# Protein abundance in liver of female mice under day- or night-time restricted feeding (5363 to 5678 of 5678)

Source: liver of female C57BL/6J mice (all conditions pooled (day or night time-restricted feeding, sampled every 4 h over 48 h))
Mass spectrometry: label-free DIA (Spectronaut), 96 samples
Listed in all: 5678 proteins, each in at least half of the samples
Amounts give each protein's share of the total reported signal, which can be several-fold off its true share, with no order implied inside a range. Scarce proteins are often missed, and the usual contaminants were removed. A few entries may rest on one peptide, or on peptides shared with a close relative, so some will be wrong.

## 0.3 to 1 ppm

| Gene | Accession | Protein |
| --- | --- | --- |
| A2NW55 | A2NW55 | E8 variable heavy chain |
| Aar2 | Q9D2V5 | Protein AAR2 homolog |
| Ace | P09470 | Angiotensin-converting enzyme |
| Adissp | Q9D1K7 | Adipose-secreted signaling protein |
| Ankrd46 | Q8BTZ5 | Ankyrin repeat domain-containing protein 46 |
| Ap3s2 | Q8BSZ2 | AP-3 complex subunit sigma-2 |
| Ap5m1 | Q8BJ63 | AP-5 complex subunit mu-1 |
| Apol7a | B2RT54 | Apolipoprotein L 7a |
| Arhgap23 | Q69ZH9 | Rho GTPase-activating protein 23 |
| Arhgap25 | Q8BYW1 | Rho GTPase-activating protein 25 |
| Art4 | Q9CRA0 | Ecto-ADP-ribosyltransferase 4 |
| Aspn | Q99MQ4 | Asporin |
| Atxn7l3b | Q3UD01 | Ataxin-7-like protein 3B |
| Bcl10 | Q9Z0H7 | B-cell lymphoma/leukemia 10 |
| Bin3 | Q9JI08 | Bridging integrator 3 |
| C1qb | P14106 | Complement C1q subcomponent subunit B |
| Ccdc12 | Q8R344 | Coiled-coil domain-containing protein 12 |
| Cela1 | Q91X79 | Chymotrypsin-like elastase family member 1 |
| Chchd7 | Q8K2Q5 | Coiled-coil-helix-coiled-coil-helix domain-containing protein 7 |
| Cirbp | P60824 | Cold-inducible RNA-binding protein |
| Clcn5 | Q9WVD4 | H(+)/Cl(-) exchange transporter 5 |
| Cln8 | Q9QUK3 | Protein CLN8 |
| Coa5 | Q99M07 | Cytochrome c oxidase assembly factor 5 |
| Coil | Q5SU73 | Coilin |
| Col5a2 | Q3U962 | Collagen alpha-2(V) chain |
| Commd1 | Q8K4M5 | COMM domain-containing protein 1 |
| Cox17 | P56394 | Cytochrome c oxidase copper chaperone |
| Cpb1 | B2RS76 | Carboxypeptidase B |
| Cradd | O88843 | Death domain-containing protein CRADD |
| Cryab | P23927 | Alpha-crystallin B chain |
| Cst3 | P21460 | Cystatin-C |
| Cwc15 | Q9JHS9 | Spliceosome-associated protein CWC15 homolog |
| Cyld | Q80TQ2 | Ubiquitin carboxyl-terminal hydrolase CYLD |
| Dagla | Q6WQJ1 | Diacylglycerol lipase-alpha |
| Dnajb6 | O54946 | DnaJ homolog subfamily B member 6 |
| Dolpp1 | Q9JMF7 | Dolichyldiphosphatase 1 |
| Dph2 | Q9CR25 | 2-(3-amino-3-carboxypropyl)histidine synthase subunit 2 |
| Dtd1 | Q9DD18 | D-aminoacyl-tRNA deacylase 1 |
| Dtnbp1 | Q91WZ8 | Dysbindin |
| Dus2 | Q9D7B1 | tRNA-dihydrouridine(20) synthase [NAD(P)+]-like |
| Edem1 | Q925U4 | ER degradation-enhancing alpha-mannosidase-like protein 1 |
| Eif4ebp2 | P70445 | Eukaryotic translation initiation factor 4E-binding protein 2 |
| Epdr1 | Q99M71 | Mammalian ependymin-related protein 1 |
| Epn2 | Q8CHU3 | Epsin-2 |
| Extl2 | Q9ES89 | Exostosin-like 2 |
| Fbxo38 | Q8BMI0 | F-box only protein 38 |
| Fcn1 | O70165 | Ficolin-1 |
| Fntb | Q8K2I1 | Protein farnesyltransferase subunit beta |
| Gcgr | Q61606 | Glucagon receptor |
| Gimap7 | Q8R379 | GTPase, IMAP family member 7 |
| Gimap8 | Q75N62 | GTPase IMAP family member 8 |
| Glrx2 | Q923X4 | Glutaredoxin-2, mitochondrial |
| Gp1bb | P56400 | Platelet glycoprotein Ib beta chain |
| Gpatch11 | Q3UFS4 | G patch domain-containing protein 11 |
| Gpr180 | Q8BPS4 | Integral membrane protein GPR180 |
| Grcc10 | O35127 | Protein C10 |
| Gtpbp6 | Q3U6U5 | Putative GTP-binding protein 6 |
| Gxylt1 | Q3UHH8 | Glucoside xylosyltransferase 1 |
| H1-1 | P43275 | Histone H1.1 |
| Hdac5 | A2AWS5 | Histone deacetylase |
| Homer1 | Q9Z2Y3 | Homer protein homolog 1 |
| Ifitm2 | Q99J93 | Interferon-induced transmembrane protein 2 |
| Igf2bp2 | Q5SF07 | Insulin-like growth factor 2 mRNA-binding protein 2 |
| Igkv8-27 | A0A075B5N4 | Immunoglobulin kappa chain variable 8-27 |
| Igkv9-124 | A0A075B5K2 | Immunoglobulin kappa chain variable 9-124 |
| Imp3 | Q921Y2 | U3 small nucleolar ribonucleoprotein protein IMP3 |
| Insig1 | Q8BGI3 | Insulin-induced gene 1 protein |
| Irak1 | Q62406 | Interleukin-1 receptor-associated kinase 1 |
| Jmjd7 | P0C872 | Bifunctional peptidase and (3S)-lysyl hydroxylase Jmjd7 |
| Kct2 | Q8K201 | Keratinocyte-associated transmembrane protein 2 |
| Klf12 | O35738 | Krueppel-like factor 12 |
| Lcn2 | P11672 | Neutrophil gelatinase-associated lipocalin |
| Ldb3 | Q9JKS4 | LIM domain-binding protein 3 |
| Med20 | Q9R0X0 | Mediator of RNA polymerase II transcription subunit 20 |
| Mfsd5 | Q921Y4 | Molybdate-anion transporter |
| Mocs2 | Q9Z223 | Molybdopterin synthase catalytic subunit |
| Mphosph10 | Q810V0 | U3 small nucleolar ribonucleoprotein protein MPP10 |
| Mrfap1 | Q9CQL7 | MORF4 family-associated protein 1 |
| Mrpl30 | Q9D7N6 | Large ribosomal subunit protein uL30m |
| Mtmr14 | Q8VEL2 | Phosphatidylinositol-3,5-bisphosphate 3-phosphatase MTMR14 |
| Myct1 | Q8R411 | Myc target protein 1 |
| Myl3 | P09542 | Myosin light chain 3 |
| Naa38 | Q9D2U5 | N-alpha-acetyltransferase 38, NatC auxiliary subunit |
| Nde1 | Q9CZA6 | Nuclear distribution protein nudE homolog 1 |
| Nle1 | Q8VEJ4 | Notchless protein homolog 1 |
| Nxt2/Nxt1 | Q3UNA4 | NTF2-related export protein 2 |
| Ovca2 | Q9D7E3 | Esterase OVCA2 |
| P04945 | P04945 | Ig kappa chain V-VI region NQ2-6.1 |
| P3h1 | Q3V1T4 | Prolyl 3-hydroxylase 1 |
| Palm | Q9Z0P4 | Paralemmin-1 |
| Pcbp4 | A0A1L1SQL8 | Poly(rC) binding protein 4 |
| Pdia2 | D3Z6P0 | Protein disulfide-isomerase A2 |
| Plek | Q9JHK5 | Pleckstrin |
| Pnlip | Q6P8U6 | Pancreatic triacylglycerol lipase |
| Polr1b | P70700 | DNA-directed RNA polymerase I subunit RPA2 |
| Polr2e | Q80UW8 | DNA-directed RNA polymerases I, II, and III subunit RPABC1 |
| Polr3b | P59470 | DNA-directed RNA polymerase III subunit RPC2 |
| Pou2f1 | P25425 | POU domain, class 2, transcription factor 1 |
| Ppil3 | Q9D6L8 | Peptidyl-prolyl cis-trans isomerase-like 3 |
| Prmt3 | Q922H1 | Protein arginine N-methyltransferase 3 |
| Pxdc1 | Q8JZU6 | PX domain-containing protein 1 |
| Q8BPF4 | Q8BPF4 | Globin domain-containing protein |
| Qtrt2 | B8ZXI1 | Queuine tRNA-ribosyltransferase accessory subunit 2 |
| Rbms2 | Q8VC70 | RNA-binding motif, single-stranded-interacting protein 2 |
| Rcn3 | Q8BH97 | Reticulocalbin-3 |
| Repin1 | Q5U4E2 | DNA-binding protein REPIN1 |
| Rhag | Q9QUT0 | Ammonium transporter Rh type A |
| Rnf125 | Q9D9R0 | E3 ubiquitin-protein ligase RNF125 |
| Rogdi | Q3TDK6 | Protein rogdi homolog |
| rp9 | P97762 | Retinitis pigmentosa 9 protein homolog |
| Rsrp1 | Q3UC65 | Arginine/serine-rich protein 1 |
| Rtp3 | Q5QGU6 | Receptor-transporting protein 3 |
| S100a11 | P50543 | Protein S100-A11 |
| Saal1 | Q9D2C2 | Protein SAAL1 |
| Sap30bp | Q02614 | SAP30-binding protein |
| Sdc1 | P18828 | Syndecan-1 |
| Serpina11 | Q8CIE0 | Serpin A11 |
| Setx | A2AKX3 | Probable helicase senataxin |
| Skp2 | Q9Z0Z3 | S-phase kinase-associated protein 2 |
| Slc25a19 | Q9DAM5 | Mitochondrial thiamine pyrophosphate carrier |
| Slc25a28 | Q8R0Z5 | Mitoferrin-2 |
| Slc25a39 | Q9D8K8 | Mitochondrial glutathione transporter SLC25A39 |
| Slc2a1 | P17809 | Solute carrier family 2, facilitated glucose transporter member 1 |
| Slc30a10 | Q3UVU3 | Calcium/manganese antiporter SLC30A10 |
| Slc30a5 | Q8R4H9 | Proton-coupled zinc antiporter SLC30A5 |
| Slc39a11 | Q8BWY7 | Zinc transporter ZIP11 |
| Slc4a2 | P13808 | Anion exchange protein 2 |
| Slc9a1 | Q61165 | Sodium/hydrogen exchanger 1 |
| Slco2a1 | Q9EPT5 | Solute carrier organic anion transporter family member 2A1 |
| Smg5 | Q6ZPY2 | Nonsense-mediated mRNA decay factor SMG5 |
| Smyd3 | Q9CWR2 | Histone-lysine N-methyltransferase SMYD3 |
| Tanc1 | Q0VGY8 | Protein TANC1 |
| Tdp2 | Q9JJX7 | Tyrosyl-DNA phosphodiesterase 2 |
| Tfcp2 | Q9ERA0 | Alpha-globin transcription factor CP2 |
| Tifa | Q793I8 | TRAF-interacting protein with FHA domain-containing protein A |
| Tmcc1 | Q69ZZ6 | Transmembrane and coiled-coil domains protein 1 |
| Tnfaip1 | O70479 | BTB/POZ domain-containing adapter for CUL3-mediated RhoA degradation protein 2 |
| Tpbgl | Q8C013 | Trophoblast glycoprotein-like |
| Tpd52l1 | O54818 | Tumor protein D53 |
| Trappc2l | Q9JME7 | Trafficking protein particle complex subunit 2-like protein |
| Trpc4ap | Q9JLV2 | Short transient receptor potential channel 4-associated protein |
| Tsen15 | E0CY96 | tRNA splicing endonuclease subunit 15 |
| Tspan14 | Q8QZY6 | Tetraspanin-14 |
| Ttn | A2ASS6 | Titin |
| Ube2q2 | Q8K2Z8 | Ubiquitin-conjugating enzyme E2 Q2 |
| Ubn1 | Q4G0F8 | Ubinuclein-1 |
| Vamp3 | P63024 | Vesicle-associated membrane protein 3 |
| Xylt2 | Q9EPL0 | Xylosyltransferase 2 |
| Zeb1 | Q64318 | Zinc finger E-box-binding homeobox 1 |
| Zmynd11 | Q8R5C8 | Zinc finger MYND domain-containing protein 11 |

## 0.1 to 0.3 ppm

| Symbol | Accession | Description |
| --- | --- | --- |
| Adat2 | Q6P6J0 | tRNA-specific adenosine deaminase 2 |
| Afg2b | Q3TER3 | AAA+ ATPase domain-containing protein |
| Agpat4 | Q8K4X7 | 1-acyl-sn-glycerol-3-phosphate acyltransferase delta |
| Airim | Q499E6 | AFG2-interacting ribosome maturation factor |
| Alox12 | P39655 | Polyunsaturated fatty acid lipoxygenase ALOX12 |
| Ankrd49 | Q8VE42 | Ankyrin repeat domain-containing protein 49 |
| Aqp9 | Q9JJJ3 | Aquaporin-9 |
| Atp1a2 | Q6PIE5 | Sodium/potassium-transporting ATPase subunit alpha-2 |
| Bnc2 | H3BL10 | Basonuclin zinc finger protein 2 |
| Bnip2 | O54940 | BCL2/adenovirus E1B 19 kDa protein-interacting protein 2 |
| Brd1 | G5E8P1 | Bromodomain-containing protein 1 |
| Cavin3 | Q91VJ2 | Caveolae-associated protein 3 |
| Ccdc167 | Q9D162 | Coiled-coil domain-containing protein 167 |
| Ccdc9 | Q8VC31 | Coiled-coil domain-containing protein 9 |
| Cdadc1 | Q8BMD5 | Cytidine and dCMP deaminase domain-containing protein 1 |
| Cdhr5 | Q8VHF2 | Cadherin-related family member 5 |
| Cmip | Q9D486 | C-Maf-inducing protein |
| Cnrip1 | Q5M8N0 | CB1 cannabinoid receptor-interacting protein 1 |
| Colec12 | Q8K4Q8 | Collectin-12 |
| Cox11 | Q6P8I6 | Cytochrome c oxidase assembly protein COX11, mitochondrial |
| Cox7b | P56393 | Cytochrome c oxidase subunit 7B, mitochondrial |
| Cpt1b | Q924X2 | Carnitine O-palmitoyltransferase 1, muscle isoform |
| Cracr2a | Q3UP38 | EF-hand calcium-binding domain-containing protein 4B |
| Cript | O70333 | Cysteine-rich PDZ-binding protein |
| Ctdspl2 | Q8BG15 | CTD small phosphatase-like protein 2 |
| Ctrl | Q9D7P8 | Peptidase S1 domain-containing protein |
| Cyp2ab1 | B9EHK4 | Cyp2ab1 protein |
| Dnajb9 | Q9QYI6 | DnaJ homolog subfamily B member 9 |
| Dolk | Q8R2Y3 | Dolichol kinase |
| Dpf3 | P58269 | Zinc finger protein DPF3 |
| Dst | A0A1D5RLZ3 | Dystonin |
| Dynlt1 | P51807 | Dynein light chain Tctex-type 1 |
| E9QKB7 | E9QKB7 |  |
| Ear1 | P97426 | Eosinophil cationic protein 1 |
| Edem2 | Q8BJT9 | ER degradation-enhancing alpha-mannosidase-like protein 2 |
| Ehbp1l1 | Q99MS7 | EH domain-binding protein 1-like protein 1 |
| Etv6 | P97360 | Transcription factor ETV6 |
| Fabp3 | P11404 | Fatty acid-binding protein, heart |
| Fcer1g | P20491 | High affinity immunoglobulin epsilon receptor subunit gamma |
| Frzb | P97401 | Secreted frizzled-related protein 3 |
| G0s2 | Q61585 | G0/G1 switch protein 2 |
| Glipr2 | Q9CYL5 | Golgi-associated plant pathogenesis-related protein 1 |
| Gnb4 | P29387 | Guanine nucleotide-binding protein subunit beta-4 |
| Gng10 | Q9CXP8 | Guanine nucleotide-binding protein G(I)/G(S)/G(O) subunit gamma-10 |
| Grm1 | P97772 | Metabotropic glutamate receptor 1 |
| Hdac11 | Q91WA3 | Histone deacetylase 11 |
| Hmga2 | P52927 | High mobility group protein HMGI-C |
| Hmgn1 | P18608 | Non-histone chromosomal protein HMG-14 |
| Hspb6 | Q5EBG6 | Heat shock protein beta-6 |
| Ighv1-81 | A0A075B5Y4 | Immunoglobulin heavy variable 1-81 |
| Ighv6-5 | J3QK03 | Immunoglobulin heavy variable V6-5 |
| Ighv7-4 | A0A0A6YXL5 | Immunoglobulin heavy variable 7-4 |
| Igkv19-93 | A0A0G2JFZ3 | Immunoglobulin kappa chain variable 19-93 |
| Igkv4-79 | A0A075B5L8 | Immunoglobulin kappa variable 4-79 |
| Igkv9-120 | P01639 | Immunoglobulin kappa chain variable 9-120 |
| Il18 | P70380 | Interleukin-18 |
| Iqgap3 | B9EKT6 | IQ motif containing GTPase activating protein 3 |
| Ireb2 | Q811J3 | Iron-responsive element-binding protein 2 |
| Itfg2 | Q91WI7 | KICSTOR complex protein ITFG2 |
| J3KMH5 | J3KMH5 |  |
| Klhdc10 | Q6PAR0 | Kelch domain-containing protein 10 |
| Knop1 | Q9Z2Q2 | Lysine-rich nucleolar protein 1 |
| Kxd1 | E9Q4P0 | KxDL motif-containing protein 1 |
| Lpcat1 | Q3TFD2 | Lysophosphatidylcholine acyltransferase 1 |
| Lrrc14 | Q8VC16 | Leucine-rich repeat-containing protein 14 |
| Lrrc58 | Q3UGP9 | Leucine-rich repeat-containing protein 58 |
| Lyrm9 | Q3UN90 | LYR motif-containing protein 9 |
| Mad2l1 | Q9Z1B5 | Mitotic spindle assembly checkpoint protein MAD2A |
| Mafg | O54790 | Transcription factor MafG |
| Map1lc3a | Q91VR7 | Microtubule-associated protein 1 light chain 3 alpha |
| Map3k20 | Q3TRG2 | Protein kinase domain-containing protein |
| Marco | Q60754 | Macrophage receptor MARCO |
| Maskbp3 | F6RUI8 | Multiple ankyrin repeats single KH domain binding protein 3 |
| Mcl1 | P97287 | Induced myeloid leukemia cell differentiation protein Mcl-1 homolog |
| Mcp11 | Q6RUT2 | Mast cell protease-11 |
| Mfap2 | P55002 | Microfibrillar-associated protein 2 |
| Mob3b | Q8VE04 | MOB kinase activator 3B |
| Mospd1 | Q8VEL0 | Motile sperm domain-containing protein 1 |
| Mrgbp | Q9DAT2 | MRG/MORF4L-binding protein |
| Mt1 | P02802 | Metallothionein-1 |
| Mt2 | P02798 | Metallothionein-2 |
| Mustn1 | Q99JI1 | Musculoskeletal embryonic nuclear protein 1 |
| Mybpc1 | D3YU50 | Myosin-binding protein C, slow-type |
| Myh4 | Q5SX39 | Myosin-4 |
| Naa40 | Q8VE10 | N-alpha-acetyltransferase 40 |
| Nsrp1 | Q5NCR9 | Nuclear speckle splicing regulatory protein 1 |
| Ntmt1 | Q8R2U4 | N-terminal Xaa-Pro-Lys N-methyltransferase 1 |
| Orm2 | P07361 | Alpha-1-acid glycoprotein 2 |
| Ostm1 | Q8BGT0 | Osteopetrosis-associated transmembrane protein 1 |
| Oxld1 | Q9CR10 | Oxidoreductase-like domain-containing protein 1 |
| P03976 | P03976 | Ig kappa chain V-II region 17S29.1 |
| P18525 | P18525 | Ig heavy chain V region 5-84 |
| P18528 | P18528 | Ig heavy chain V region 6.96 |
| Parp2 | O88554 | Poly [ADP-ribose] polymerase 2 |
| Pcsk9 | Q80W65 | Proprotein convertase subtilisin/kexin type 9 |
| Pfdn4 | E9Q6U4 | Prefoldin subunit 4 |
| Phf11 | A6H5X4 | PHD finger protein 11 |
| Phf23 | Q8BSN5 | PHD finger protein 23 |
| Pigl | Q5SX19 | N-acetylglucosaminyl-phosphatidylinositol de-N-acetylase |
| Pigp | Q9JHG1 | Phosphatidylinositol N-acetylglucosaminyltransferase subunit P |
| Pip4k2a | O70172 | Phosphatidylinositol 5-phosphate 4-kinase type-2 alpha |
| Plpp6 | Q9D4F2 | Polyisoprenoid diphosphate/phosphate phosphohydrolase PLPP6 |
| Ppp1r3c | Q7TMB3 | Protein phosphatase 1 regulatory subunit 3C |
| Praf2 | Q9JIG8 | PRA1 family protein 2 |
| Prkaca | P05132 | cAMP-dependent protein kinase catalytic subunit alpha |
| Prnp | P04925 | Major prion protein |
| Psme3ip1 | Q91WE2 | PSME3-interacting protein |
| Q149G0 | Q149G0 | UPF0561 protein C2orf68 homolog |
| Q7M0D9 | Q7M0D9 | Pregnancy-associated mouse protein PAMP1 |
| Q8C6Y2 | Q8C6Y2 | Amino acid permease/ SLC12A domain-containing protein |
| Rab31 | Q921E2 | Ras-related protein Rab-31 |
| Rab9b | Q8BHH2 | Ras-related protein Rab-9B |
| Rnf39 | A2RT81 | Ring finger protein 39 |
| Rnf5 | O35445 | E3 ubiquitin-protein ligase RNF5 |
| Rpf2 | Q9JJ80 | Ribosome production factor 2 homolog |
| Scarf1 | Q5ND28 | Scavenger receptor class F member 1 |
| Sec31b | Q3TZ89 | Protein transport protein Sec31B |
| Senp8 | Q9D2Z4 | Sentrin-specific protease 8 |
| She | Q8BSD5 | SH2 domain-containing adapter protein E |
| Sike1 | Q9CPR7 | Suppressor of IKBKE 1 |
| Slc13a3 | Q91Y63 | Na(+)/dicarboxylate cotransporter 3 |
| Slc23a2 | Q9EPR4 | Solute carrier family 23 member 2 |
| Slc36a1 | Q8K4D3 | Proton-coupled amino acid transporter 1 |
| Slc49a4 | Q8BFQ6 | Solute carrier family 49 member 4 |
| Slc6a9 | P28571 | Sodium- and chloride-dependent glycine transporter 1 |
| Smim1 | P0C8K7 | Small integral membrane protein 1 |
| Smim7 | Q5RKS2 | Small integral membrane protein 7 |
| Sms | P97355 | Spermine synthase |
| Smyd2 | Q8R5A0 | N-lysine methyltransferase SMYD2 |
| Snx29 | Q9D3S3 | Sorting nexin-29 |
| Ss18 | Q62280 | Protein SSXT |
| Ssr2 | Q9CPW5 | Translocon-associated protein subunit beta |
| Stard3 | Q61542 | StAR-related lipid transfer protein 3 |
| Stard9 | Q80TF6 | StAR-related lipid transfer protein 9 |
| Stk11ip | Q3TAA7 | Serine/threonine-protein kinase 11-interacting protein |
| Stn1 | Q8K2X3 | CST complex subunit STN1 |
| Tafazzin | Q91WF0 | Tafazzin |
| Terf2ip | Q91VL8 | Telomeric repeat-binding factor 2-interacting protein 1 |
| Timd2 | Q8R183 | T-cell immunoglobulin and mucin domain-containing protein 2 |
| Tm2d3 | Q8BJ83 | TM2 domain-containing protein 3 |
| Tmem208 | Q9CR96 | Transmembrane protein 208 |
| Tmem242 | Q8VCR3 | Transmembrane protein 242 |
| Tnfaip2 | Q61333 | Tumor necrosis factor alpha-induced protein 2 |
| Tnnc2 | P20801 | Troponin C, skeletal muscle |
| Tnni2 | P13412 | Troponin I, fast skeletal muscle |
| Tnnt3 | Q9QZ47 | Troponin T, fast skeletal muscle |
| Treml1 | Q8K558 | Trem-like transcript 1 protein |
| Ttc9c | Q810A3 | Tetratricopeptide repeat protein 9C |
| Usp30 | Q3UN04 | Ubiquitin carboxyl-terminal hydrolase 30 |
| Uxt | Q9WTZ0 | Protein UXT |
| Vezt | Q3ZK22 | Vezatin |
| Wdr75 | Q3U821 | WD repeat-containing protein 75 |
| Yae1d1 | A0A1Y7VLX4 | Yae1 domain containing 1 |
| Zfx | P17012 | Zinc finger X-chromosomal protein |
| Znf593 | Q9DB42 | Zinc finger protein 593 |
| Znf654 | Q9DAU9 | Zinc finger protein 654 |

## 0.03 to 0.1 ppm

| Gene | Protein id | Protein |
| --- | --- | --- |
| Dcp1a | Q91YD3 | mRNA-decapping enzyme 1A |
| Kdm4b | Q91VY5 | Lysine-specific demethylase 4B |
| Ptpn18 | Q61152 | Tyrosine-protein phosphatase non-receptor type 18 |
| Qsox2 | Q3TMX7 | Sulfhydryl oxidase 2 |
| Selenom | Q8VHC3 | Selenoprotein M |
| Suz12 | Q80U70 | Polycomb protein Suz12 |
| Th | P24529 | Tyrosine 3-monooxygenase |
| Tmcc3 | Q8R310 | Transmembrane and coiled-coil domain protein 3 |
| Tmem164 | Q6PHN7 | Transmembrane protein 164 |
| Znf652 | Q5DU09 | Zinc finger protein 652 |